## Drosophila melanogaster Alg7 (UDP-N-acetylglucosamine--dolichyl-phosphate N-acetylglucosaminephosphotransferase)

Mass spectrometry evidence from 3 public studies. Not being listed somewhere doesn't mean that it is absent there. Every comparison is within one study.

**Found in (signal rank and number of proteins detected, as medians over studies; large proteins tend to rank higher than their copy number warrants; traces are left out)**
- head [#1700 of 5100 (2 studies, 950 to 2400)]
- larva [#3300 of 5000 (1 study)]
- prepupa [#4200 of 6900 (1 study)]